## int6, Eukaryotic translation initiation factor 3 subunit E, Schizosaccharomyces pombe [O94513]

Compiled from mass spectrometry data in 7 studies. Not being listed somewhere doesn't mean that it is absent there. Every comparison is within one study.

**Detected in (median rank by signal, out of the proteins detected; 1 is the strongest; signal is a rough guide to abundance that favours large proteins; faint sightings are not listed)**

  cultured cells | no. 350 of 1800 (4 studies, 200 to 460)

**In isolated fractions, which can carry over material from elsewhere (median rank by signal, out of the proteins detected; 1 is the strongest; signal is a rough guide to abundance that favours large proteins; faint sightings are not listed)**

  cultured cells, culture medium | no. 740 of 2800 (1 study)

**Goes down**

  phosphate-free medium for 8 h vs before starvation — Schizosaccharomyces pombe whole-cell lysates — 1.6×
  phosphate-free medium for 12 h vs before starvation — Schizosaccharomyces pombe whole-cell lysates — 1.6×
  phosphate-free medium for 24 h vs before starvation — Schizosaccharomyces pombe whole-cell lysates — 1.9×
  phosphate starvation for 12 h vs phosphate-replete medium — culture medium of Schizosaccharomyces pombe cells grown in defined synthetic medium for 12 h — 2× (n=3)

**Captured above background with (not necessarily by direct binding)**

  Ino80-3HA pull-down vs untagged control — anti-HA pull-downs from fission yeast cells — 2.7× (n=3)